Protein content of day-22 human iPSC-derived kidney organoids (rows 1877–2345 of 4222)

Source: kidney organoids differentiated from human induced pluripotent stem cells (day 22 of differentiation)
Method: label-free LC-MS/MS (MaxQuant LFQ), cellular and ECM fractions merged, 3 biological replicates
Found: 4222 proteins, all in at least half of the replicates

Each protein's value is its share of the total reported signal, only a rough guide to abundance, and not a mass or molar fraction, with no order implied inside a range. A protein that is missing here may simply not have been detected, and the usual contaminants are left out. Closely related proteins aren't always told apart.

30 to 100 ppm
symbol,protein
ABHD10,"Palmitoyl-protein thioesterase ABHD10, mitochondrial"
ABI1,Abl interactor 1
ABI2,Abl interactor 2
ACBD3,Golgi resident protein GCP60
ACOT13,Acyl-coenzyme A thioesterase 13
ACP3,Prostatic acid phosphatase
ACSL3,Fatty acid CoA ligase Acsl3
ADAM10,Disintegrin and metalloproteinase domain-containing protein 10
ADK,Adenosine kinase
ADSL,Adenylosuccinate lyase
ADSS2,Adenylosuccinate synthetase isozyme 2
AFG3L2,Mitochondrial inner membrane m-AAA protease component AFG3L2
AGFG1,Arf-GAP domain and FG repeat-containing protein 1
AGMAT,"Guanidino acid hydrolase, mitochondrial"
AIG1,Androgen-induced gene 1 protein
AIP,AH receptor-interacting protein
AKAP9,A-kinase anchor protein 9
ALKBH5,RNA demethylase ALKBH5
AMPD2,AMP deaminase 2
AP1S1,AP-1 complex subunit sigma-1A
AP3M1,AP-3 complex subunit mu-1
APOO,MICOS complex subunit MIC26
ARFGAP2,ADP-ribosylation factor GTPase-activating protein 2
ARGLU1,Arginine and glutamate-rich protein 1
ARHGAP17,Rho GTPase-activating protein 17
ARMCX3,Armadillo repeat-containing X-linked protein 3
ARSB,Arylsulfatase B
ATAD1,Outer mitochondrial transmembrane helix translocase
ATE1,Arginyl-tRNA--protein transferase 1
ATL3,Atlastin-3
ATP1B3,Sodium/potassium-transporting ATPase subunit beta-3
ATP6V0D1,V-type proton ATPase subunit d 1
ATP6V1E1/ATP6V1E2,V-type proton ATPase subunit E 1
ATP6V1H,V-type proton ATPase subunit H
ATXN10,Ataxin-10
ATXN2L,Ataxin-2-like protein
B3KVE3,"cDNA FLJ16452 fis, clone BRAWH3002467, highly similar to RAB GDP DISSOCIATION INHIBITOR BETA"
B7Z5V6,Lysosomal alpha-glucosidase
BAX,Apoptosis regulator BAX
BCL7A/BCL7B,B-cell CLL/lymphoma 7 protein family member A
BOLA2,BolA-like protein 2
BOP1,Ribosome biogenesis protein BOP1
BPNT2,"Golgi-resident adenosine 3',5'-bisphosphate 3'-phosphatase"
BRD3,Bromodomain-containing protein 3
BZW2,eIF5-mimic protein 1
CARM1,Histone-arginine methyltransferase CARM1
CCDC124,Coiled-coil domain-containing protein 124
CCDC8,Coiled-coil domain-containing protein 8
CCDC9,Coiled-coil domain-containing protein 9
CCS,Copper chaperone for superoxide dismutase
CD63,CD63 antigen
CDC40,Pre-mRNA-processing factor 17
CDC42EP4,Cdc42 effector protein 4
CDS2,Phosphatidate cytidylyltransferase 2
CENPC,Centromere protein C
CEP135,Centrosomal protein of 135 kDa
CFAP20,Cilia- and flagella-associated protein 20
CFL2,Cofilin-2
CHERP,Calcium homeostasis endoplasmic reticulum protein
CHMP4B,Charged multivesicular body protein 4b
CIAPIN1,Anamorsin
CLDN11,Claudin-11
CMAS,N-acylneuraminate cytidylyltransferase
CNOT1,CCR4-NOT transcription complex subunit 1
CNOT9,CCR4-NOT transcription complex subunit 9
COA3,"Cytochrome c oxidase assembly factor 3 homolog, mitochondrial"
COL11A1,Collagen alpha-1(XI) chain
COL12A1,Collagen alpha-1(XII) chain
CORO2B,Coronin-2B
CPSF1,Cleavage and polyadenylation specificity factor subunit 1
CPSF3,Cleavage and polyadenylation specificity factor subunit 3
CREB1,Cyclic AMP-responsive element-binding protein 1
CRNKL1,Crooked neck-like protein 1
CRTAP,Cartilage-associated protein
CSTF2,Cleavage stimulation factor subunit 2
CTCF,Transcriptional repressor CTCF
CTDSPL2,CTD small phosphatase-like protein 2
CTPS1,CTP synthase 1
CTPS2,CTP synthase 2
CTSA,Lysosomal protective protein
CUL1,Cullin-1
CUL2,Cullin-2
CUL4B,Cullin-4B
DBT,"Lipoamide acyltransferase component of branched-chain alpha-keto acid dehydrogenase complex, mitochondrial"
DCAF7,DDB1- and CUL4-associated factor 7
DCAKD,Dephospho-CoA kinase domain-containing protein
DDI2,Protein DDI1 homolog 2
DDX23,Probable ATP-dependent RNA helicase DDX23
DENR,Density-regulated protein
DERA,Deoxyribose-phosphate aldolase
DHRS1,Dehydrogenase/reductase SDR family member 1
DHX29,ATP-dependent RNA helicase DHX29
DHX30,ATP-dependent RNA helicase DHX30
DKFZp686K06110,PG-M
DNAJA2,DnaJ homolog subfamily A member 2
DNAJC13,DnaJ homolog subfamily C member 13
DNAJC9,DnaJ homolog subfamily C member 9
DNM1,Dynamin-1
DNPEP,Aspartyl aminopeptidase
DNTTIP2,Deoxynucleotidyltransferase terminal-interacting protein 2
DPF2,Zinc finger protein ubi-d4
DPYSL5,Dihydropyrimidinase-related protein 5
DRAP1,Dr1-associated corepressor
DRG1,Developmentally-regulated GTP-binding protein 1
DSG2,Desmoglein-2
DUSP3,Dual specificity protein phosphatase 3
EBP,"3-beta-hydroxysteroid-Delta(8),Delta(7)-isomerase"
EHMT1,Histone-lysine N-methyltransferase EHMT1
EIF2AK2,"Interferon-induced, double-stranded RNA-activated protein kinase"
ELMOD2,ELMO domain-containing protein 2
EMC1,ER membrane protein complex subunit 1
EMC7,Endoplasmic reticulum membrane protein complex subunit 7
EMILIN3,EMILIN-3
EPB41L3,Band 4.1-like protein 3
EPN1,Epsin-1
EPS15L1,Epidermal growth factor receptor substrate 15-like 1
ERBB2,Receptor tyrosine-protein kinase erbB-2
ERMP1,Endoplasmic reticulum metallopeptidase 1
EXOSC8,Exosome complex component RRP43
F11R,Junctional adhesion molecule A
FAHD2A/FAHD2B,"Oxaloacetate tautomerase FAHD2A, mitochondrial"
FAM120A,Constitutive coactivator of PPAR-gamma-like protein 1
FDXR,"NADPH:adrenodoxin oxidoreductase, mitochondrial"
FECH,"Ferrochelatase, mitochondrial"
FHL1,Four and a half LIM domains protein 1
FIP1L1,Pre-mRNA 3'-end-processing factor FIP1
FKBP7,Peptidyl-prolyl cis-trans isomerase FKBP7
FLII,Protein flightless-1 homolog
FMR1,Fragile X messenger ribonucleoprotein 1
FN3KRP,Ketosamine-3-kinase
FREM2,FRAS1-related extracellular matrix protein 2
FTH1,Ferritin heavy chain
FTL,Ferritin light chain
GALC,Galactocerebrosidase
GALE,UDP-glucose 4-epimerase
GALT,Galactose-1-phosphate uridylyltransferase
GAMT,Guanidinoacetate N-methyltransferase
GART,Trifunctional purine biosynthetic protein adenosine-3
GATD1,Glutamine amidotransferase-like class 1 domain-containing protein 1
GBA1,Lysosomal acid glucosylceramidase
GCDH,"Glutaryl-CoA dehydrogenase, mitochondrial"
GFRA3,GDNF family receptor alpha-3
GHITM,Growth hormone-inducible transmembrane protein
GIPC1,PDZ domain-containing protein GIPC1
GLIPR2,Golgi-associated plant pathogenesis-related protein 1
GLUL,Glutamine synthetase
GNA13,Guanine nucleotide-binding protein subunit alpha-13
GNAI3,Guanine nucleotide-binding protein G(i) subunit alpha-3
GNAO1,Guanine nucleotide-binding protein G(o) subunit alpha
GNL1,Guanine nucleotide-binding protein-like 1
GOLPH3,Golgi phosphoprotein 3
GOSR2,Golgi SNAP receptor complex member 2
GPC3,Glypican-3
GPC4,Glypican-4
GPC6,Glypican-6
GPD2,"Glycerol-3-phosphate dehydrogenase, mitochondrial"
GSK3B,Glycogen synthase kinase-3 beta
H0YC42,Tumor protein D52
HAGH,"Hydroxyacylglutathione hydrolase, mitochondrial"
HCCS,Holocytochrome c-type synthase
HEATR1,HEAT repeat-containing protein 1
HGS,Hepatocyte growth factor-regulated tyrosine kinase substrate
HINT3,Adenosine 5'-monophosphoramidase HINT3
HMGCS1,"Hydroxymethylglutaryl-CoA synthase, cytoplasmic"
HPRT1,Hypoxanthine-guanine phosphoribosyltransferase
HSD17B11,Estradiol 17-beta-dehydrogenase 11
HSPA13,Heat shock 70 kDa protein 13
HTATSF1,17S U2 SnRNP complex component HTATSF1
IDH3A,"Isocitrate dehydrogenase [NAD] subunit alpha, mitochondrial"
IDH3B,"Isocitrate dehydrogenase [NAD] subunit beta, mitochondrial"
IFI16,Gamma-interferon-inducible protein 16
IMP3,U3 small nucleolar ribonucleoprotein protein IMP3
IRF2BP1,Interferon regulatory factor 2-binding protein 1
IRF2BPL,Probable E3 ubiquitin-protein ligase IRF2BPL
ISOC2,Isochorismatase domain-containing protein 2
ISY1,Pre-mRNA-splicing factor ISY1 homolog
ITM2B,Integral membrane protein 2B
ITPA,Inosine triphosphate pyrophosphatase
JPT1,Jupiter microtubule associated homolog 1
KAT7,Histone acetyltransferase KAT7
KBTBD11,Kelch repeat and BTB domain-containing protein 11
KDM1A,Lysine-specific histone demethylase 1A
KGD4,Alpha-ketoglutarate dehydrogenase component 4
KLC1,Kinesin light chain 1
KPNA3,Importin subunit alpha-4
KRR1,KRR1 small subunit processome component homolog
KYAT3,Kynurenine--oxoglutarate transaminase 3
LAMTOR2,Ragulator complex protein LAMTOR2
LAMTOR5,Ragulator complex protein LAMTOR5
LAS1L,Ribosomal biogenesis protein LAS1L
LGALS2,Galectin-2
LMAN2L,VIP36-like protein
LPCAT3,Lysophospholipid acyltransferase 5
LRRC1,Leucine-rich repeat-containing protein 1
LRRC40,Leucine-rich repeat-containing protein 40
LRRC57,Leucine-rich repeat-containing protein 57
LSM1,U6 snRNA-associated Sm-like protein LSm1
LSM6,U6 snRNA-associated Sm-like protein LSm6
LSS,Lanosterol synthase
MACF1,Microtubule actin crosslinking factor 1
MAOA,Amine oxidase [flavin-containing] A
MAP1B,Microtubule-associated protein 1B
MAP1LC3B/MAP1LC3B2,Microtubule-associated protein 1 light chain 3 beta
MAP1S,Microtubule-associated protein 1S
MAP2K2,Dual specificity mitogen-activated protein kinase kinase 2
MAPK4/MAPK6,Mitogen-activated protein kinase 4
MARCHF5,E3 ubiquitin-protein ligase MARCHF5
MCTS1/MCTS2,Malignant T-cell-amplified sequence 1
MDK,Midkine
ME2,"NAD-dependent malic enzyme, mitochondrial"
MEAF6,Chromatin modification-related protein MEAF6
MED1,Mediator of RNA polymerase II transcription subunit 1
METAP2,Methionine aminopeptidase 2
METTL3,N(6)-adenosine-methyltransferase catalytic subunit METTL3
MFF,Mitochondrial fission factor
MGST1,Microsomal glutathione S-transferase 1
MMP14,Matrix metalloproteinase-14
MPC2,Mitochondrial pyruvate carrier 2
MPDZ,Multiple PDZ domain protein
MPI,Mannose-6-phosphate isomerase
MPRIP,Myosin phosphatase Rho-interacting protein
MRPL15,Large ribosomal subunit protein uL15m
MRPL2,Large ribosomal subunit protein uL2m
MRPL37,Large ribosomal subunit protein mL37
MRPL43,Large ribosomal subunit protein mL43
MRPS14,Small ribosomal subunit protein uS14m
MRPS22,Small ribosomal subunit protein mS22
MRPS31,Small ribosomal subunit protein mS31
MSMO1,Methylsterol monooxygenase 1
MT1E,Metallothionein-1E
MTA1,Metastasis-associated protein MTA1
MTARC2,Mitochondrial amidoxime reducing component 2
MTR,Methionine synthase
MTX1,Metaxin-1
MYDGF,Myeloid-derived growth factor
MYO1D,Unconventional myosin-Id
NAA10,N-alpha-acetyltransferase 10
NAA15,"N-alpha-acetyltransferase 15, NatA auxiliary subunit"
NAE1,NEDD8-activating enzyme E1 regulatory subunit
NAMPT,Nicotinamide phosphoribosyltransferase
NAPRT,Nicotinate phosphoribosyltransferase
NCALD,Neurocalcin-delta
NCBP2,Nuclear cap-binding protein subunit 2
NDC1,Nucleoporin NDC1
NDUFA10,"NADH dehydrogenase [ubiquinone] 1 alpha subcomplex subunit 10, mitochondrial"
NDUFA2,NADH dehydrogenase [ubiquinone] 1 alpha subcomplex subunit 2
NDUFAF4,NADH dehydrogenase [ubiquinone] 1 alpha subcomplex assembly factor 4
NDUFB11,"NADH dehydrogenase [ubiquinone] 1 beta subcomplex subunit 11, mitochondrial"
NDUFB4,NADH dehydrogenase [ubiquinone] 1 beta subcomplex subunit 4
NDUFB6,NADH dehydrogenase [ubiquinone] 1 beta subcomplex subunit 6
NDUFB9,NADH dehydrogenase [ubiquinone] 1 beta subcomplex subunit 9
NDUFS5,NADH dehydrogenase [ubiquinone] iron-sulfur protein 5
NDUFV3,"NADH dehydrogenase [ubiquinone] flavoprotein 3, mitochondrial"
NELFA,Negative elongation factor A
NELFCD,Negative elongation factor C/D
NHP2,H/ACA ribonucleoprotein complex subunit 2
NIFK,MKI67 FHA domain-interacting nucleolar phosphoprotein
NIPBL,Nipped-B-like protein
NIT1,Deaminated glutathione amidase
NKTR,NK-tumor recognition protein
NME3,Nucleoside diphosphate kinase 3
NOC3L,Nucleolar complex protein 3 homolog
NPEPL1,Probable aminopeptidase NPEPL1
NPLOC4,Nuclear protein localization protein 4 homolog
NRAS,GTPase NRas
NRIP2,Nuclear receptor-interacting protein 2
NRM,Nurim
NRP1,Neuropilin-1
NSA2,Ribosome biogenesis protein NSA2 homolog
NTPCR,Cancer-related nucleoside-triphosphatase
NUCB2,Nucleobindin-2
NUP37,Nucleoporin Nup37
NUP50,Nuclear pore complex protein Nup50
NUP85,Nuclear pore complex protein Nup85
OARD1,ADP-ribose glycohydrolase OARD1
OCIAD1,OCIA domain-containing protein 1
P3H2,Prolyl 3-hydroxylase 2
P4HA2,Prolyl 4-hydroxylase subunit alpha-2
PAIP1,Polyadenylate-binding protein-interacting protein 1
PBRM1,Protein polybromo-1
PCYOX1L,Prenylcysteine oxidase 1-like
PCYT1A/PCYT1B,Choline-phosphate cytidylyltransferase A
PDCD5,Programmed cell death protein 5
PDXK,Pyridoxal kinase
PFDN2,Prefoldin subunit 2
PGAM5,"Serine/threonine-protein phosphatase PGAM5, mitochondrial"
PGM2,Phosphopentomutase
PHF14,PHD finger protein 14
PIN4,Peptidyl-prolyl cis-trans isomerase NIMA-interacting 4
PITPNB,Phosphatidylinositol transfer protein beta isoform
PLCB3,"1-phosphatidylinositol 4,5-bisphosphate phosphodiesterase beta-3"
PLIN2,Perilipin-2
PLRG1,Pleiotropic regulator 1
PLXDC2,Plexin domain-containing protein 2
PMPCB,Mitochondrial-processing peptidase subunit beta
POGLUT2,Protein O-glucosyltransferase 2
POLDIP2,Polymerase delta-interacting protein 2
POLR1C,DNA-directed RNA polymerases I and III subunit RPAC1
POLR2C,DNA-directed RNA polymerase II subunit RPB3
POLR2G,DNA-directed RNA polymerase II subunit RPB7
POSTN,Periostin
PPIL3,Peptidyl-prolyl cis-trans isomerase-like 3
PPM1A,Protein phosphatase 1A
PPP1CC,Serine/threonine-protein phosphatase PP1-gamma catalytic subunit
PPP1R12A,Protein phosphatase 1 regulatory subunit 12A
PPP1R8,Nuclear inhibitor of protein phosphatase 1
PPP1R9B,Neurabin-2
PPP2CB,Serine/threonine-protein phosphatase 2A catalytic subunit beta isoform
PPP2R2A,Serine/threonine-protein phosphatase 2A 55 kDa regulatory subunit B alpha isoform
PPP2R5D,Serine/threonine-protein phosphatase 2A 56 kDa regulatory subunit delta isoform
PPP3CA,Protein phosphatase 3 catalytic subunit alpha
PPP5C,Serine/threonine-protein phosphatase 5
PPP6C,Serine/threonine-protein phosphatase 6 catalytic subunit
PRKAB1,5'-AMP-activated protein kinase subunit beta-1
PRKAR2B,cAMP-dependent protein kinase type II-beta regulatory subunit
PRKCA,Protein kinase C alpha type
PRPF31,U4/U6 small nuclear ribonucleoprotein Prp31
PRPF38A,Pre-mRNA-splicing factor 38A
PRPF6,Pre-mRNA-processing factor 6
PRRC2A,Protein PRRC2A
PRRC2C,Protein PRRC2C
PSMD9,26S proteasome non-ATPase regulatory subunit 9
PTBP3,Polypyrimidine tract-binding protein 3
PTCD3,Small ribosomal subunit protein mS39
PTGFRN,Prostaglandin F2 receptor negative regulator
PTGR3,Prostaglandin reductase 3
PTPN11,Tyrosine-protein phosphatase non-receptor type 11
PTPN13,Tyrosine-protein phosphatase non-receptor type 13
PTPN23,Tyrosine-protein phosphatase non-receptor type 23
PUM1,Pumilio homolog 1
PURA,Transcriptional activator protein Pur-alpha
PURB,Transcriptional regulator protein Pur-beta
PYCR1,"Pyrroline-5-carboxylate reductase 1, mitochondrial"
RAB23,Ras-related protein Rab-23
RAB29,Ras-related protein Rab-7L1
RAB2B,Ras-related protein Rab-2B
RAB34,Ras-related protein Rab-34
RAB35,Ras-related protein Rab-35
RAB5B,Ras-related protein Rab-5B
RABGAP1,Rab GTPase-activating protein 1
RAI14,Ankycorbin
RANBP3,Ran-binding protein 3
RAPGEF2,Rap guanine nucleotide exchange factor 2
RAVER1,Ribonucleoprotein PTB-binding 1
RBBP9,Serine hydrolase RBBP9
RBM10,RNA-binding protein 10
RBM15,RNA-binding protein 15
RBM22,Pre-mRNA-splicing factor RBM22
RBX1,E3 ubiquitin-protein ligase RBX1
RFC3,Replication factor C subunit 3
RHEB,GTP-binding protein Rheb
RHOT2,Mitochondrial Rho GTPase 2
RMDN1,Regulator of microtubule dynamics protein 1
RNASET2,Ribonuclease T2
RNF126,E3 ubiquitin-protein ligase RNF126
RNF40,E3 ubiquitin-protein ligase BRE1B
RPAP1,RNA polymerase II-associated protein 1
RRAGA/RRAGB,Ras-related GTP-binding protein A
RRP9,U3 small nucleolar RNA-interacting protein 2
RRS1,Ribosome biogenesis regulatory protein homolog
RUFY1,RUN and FYVE domain-containing protein 1
S100A4,Protein S100-A4
SACM1L,Phosphatidylinositol-3-phosphatase SAC1
SAMM50,Sorting and assembly machinery component 50 homolog
SART1,U4/U6.U5 tri-snRNP-associated protein 1
SCAF4,SR-related and CTD-associated factor 4
SCLY,Selenocysteine lyase
SDHD,"Succinate dehydrogenase [ubiquinone] cytochrome b small subunit, mitochondrial"
SEC24D,Protein transport protein Sec24D
SEC61G,Protein transport protein Sec61 subunit gamma
SEC63,Translocation protein SEC63 homolog
SEH1L,Nucleoporin SEH1
SEL1L,Protein sel-1 homolog 1
SELENOF,Selenoprotein F
SENP7,Sentrin-specific protease 7
SGPL1,Sphingosine-1-phosphate lyase 1
SHMT1,"Serine hydroxymethyltransferase, cytosolic"
SIAE,Sialate O-acetylesterase
SIRT5,"NAD-dependent protein deacylase sirtuin-5, mitochondrial"
SLC25A20,Mitochondrial carnitine/acylcarnitine carrier protein
SLC44A2,Choline transporter-like protein 2
SLK,STE20-like serine/threonine-protein kinase
SMAD1,Mothers against decapentaplegic homolog 1
SMARCB1,SWI/SNF-related matrix-associated actin-dependent regulator of chromatin subfamily B member 1
SMARCC2,SWI/SNF complex subunit SMARCC2
SMNDC1,Survival of motor neuron-related-splicing factor 30
SNAP23,Synaptosomal-associated protein 23
SNX12,Sorting nexin-12
SNX4,Sorting nexin-4
SNX9,Sorting nexin-9
SORBS3,Vinexin
SPATS2L,SPATS2-like protein
SRP54,Signal recognition particle subunit SRP54
SRP68,Signal recognition particle subunit SRP68
SRSF4,Serine/arginine-rich splicing factor 4
STAG2,Cohesin subunit SA-2
STAT3,Signal transducer and activator of transcription 3
STMN2,Stathmin-2
STON2,Stonin-2
STRN3,Striatin-3
STX12,Syntaxin-12
STXBP3,Syntaxin-binding protein 3
SUPT5H,Transcription elongation factor SPT5
SYPL1,Synaptophysin-like protein 1
TBCB,Tubulin-folding cofactor B
TCEAL3/TCEAL6,Transcription elongation factor A protein-like 3
TEX10,Testis-expressed protein 10
TFCP2,Alpha-globin transcription factor CP2
TFRC,Transferrin receptor protein 1
THOC2,THO complex subunit 2
TIAL1,Nucleolysin TIAR
TIMM23/TIMM23B,Mitochondrial import inner membrane translocase subunit Tim23
TKFC,Triokinase/FMN cyclase
TMA16,Translation machinery-associated protein 16
TMA7/TMA7B,Translation machinery-associated protein 7
TMEM14C,Transmembrane protein 14C
TMEM245,Transmembrane protein 245
TMEM43,Transmembrane protein 43
TMTC3,Protein O-mannosyl-transferase TMTC3
TMX3,Protein disulfide-isomerase TMX3
TMX4,Thioredoxin-related transmembrane protein 4
TNPO3,Transportin-3
TP53I3,Quinone oxidoreductase PIG3
TPP2,Tripeptidyl-peptidase 2
TRIM27,Zinc finger protein RFP
TRIOBP,TRIO and F-actin-binding protein
TRIP6,Thyroid receptor-interacting protein 6
TSFM,"Elongation factor Ts, mitochondrial"
TSPAN9,Tetraspanin-9
TTLL12,Tubulin--tyrosine ligase-like protein 12
TUBB4A,Tubulin beta-4A chain
TUBG1/TUBG2,Tubulin gamma-1 chain
TWF1,Twinfilin-1
TXN2,"Thioredoxin, mitochondrial"
TYRO3,Tyrosine-protein kinase receptor TYRO3
UBA3,NEDD8-activating enzyme E1 catalytic subunit
UBA6,Ubiquitin-like modifier-activating enzyme 6
UBE2V1,Ubiquitin-conjugating enzyme E2 variant 1
UBFD1,Ubiquitin domain-containing protein UBFD1
UBL5,Ubiquitin-like protein 5
UCHL5,Ubiquitin carboxyl-terminal hydrolase isozyme L5
UFC1,Ubiquitin-fold modifier-conjugating enzyme 1
UFSP2,Ufm1-specific protease 2
UQCRH,"Cytochrome b-c1 complex subunit 6, mitochondrial"
UQCRQ,Cytochrome b-c1 complex subunit 8
UROD,Uroporphyrinogen decarboxylase
USP39,Ubiquitin carboxyl-terminal hydrolase 39
VAC14,Protein VAC14 homolog
VBP1,Prefoldin subunit 3
VMA22,Vacuolar ATPase assembly protein VMA22
VPS26B,Vacuolar protein sorting-associated protein 26B
VPS36,Vacuolar protein-sorting-associated protein 36
VPS45,Vacuolar protein sorting-associated protein 45
WASF2,Actin-binding protein WASF2
WDR11,WD repeat-containing protein 11
WDR18,WD repeat-containing protein 18
WDR3,WD repeat-containing protein 3
WDR43,WD repeat-containing protein 43
WDR46,WD repeat-containing protein 46
YARS1,"Tyrosine--tRNA ligase, cytoplasmic"
YBX3,Y-box-binding protein 3
YKT6,Synaptobrevin homolog YKT6
YTHDF2,YTH domain-containing family protein 2
YY1,Transcriptional repressor protein YY1
ZC3H15,Zinc finger CCCH domain-containing protein 15
ZC3H18,Zinc finger CCCH domain-containing protein 18
ZCCHC3,Zinc finger CCHC domain-containing protein 3
ZNF22,Zinc finger protein 22
ZNF808,Zinc finger protein 808